Effect of tributyrin gavage on polar metabolites in cecal tissue of ampicillin-treated mice

Female C57BL/6J mice were depleted of gut bacteria with ampicillin in their drinking water for seven days. They were then gavaged with tributyrin or a mock glycerol solution, and cecal tissue was harvested six hours later. Tributyrin is a triglyceride of butyrate, so it restores the short-chain fatty acid that the bacteria normally supply to the gut epithelium.

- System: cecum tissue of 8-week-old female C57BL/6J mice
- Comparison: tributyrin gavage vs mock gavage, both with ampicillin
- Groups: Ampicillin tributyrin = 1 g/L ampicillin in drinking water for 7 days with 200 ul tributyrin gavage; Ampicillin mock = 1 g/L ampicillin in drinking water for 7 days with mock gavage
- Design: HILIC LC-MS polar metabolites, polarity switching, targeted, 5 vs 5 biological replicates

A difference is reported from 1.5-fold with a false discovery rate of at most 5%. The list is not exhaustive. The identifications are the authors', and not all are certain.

Of 133 compounds compared, 5 were higher and 2 lower in “Ampicillin tributyrin” than in “Ampicillin mock”.

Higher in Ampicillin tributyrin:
Butyryl-CoA: 110-fold, q=0.0004; 3-Hydroxybutyric acid: 7.3-fold, q=0.03; Butyrylcarnitine: 7.3-fold, q=0.04; N-Acetylphenylalanine: 3.3-fold, q=0.04; N-Acetylglutamine: 2.1-fold, q=0.007.

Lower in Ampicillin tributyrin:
Betaine: 1.7-fold, q=0.008; Hydroxyproline: 1.6-fold, q=0.03.

Butyryl-CoA rises most, with butyrylcarnitine and 3-hydroxybutyric acid also up. This fits the uptake of butyrate and its activation and oxidation in colonocytes, which turn part of it into ketone bodies. Untreated mice with intact microbes partly resemble the tributyrin group, as expected if the gavage restores microbial butyrate.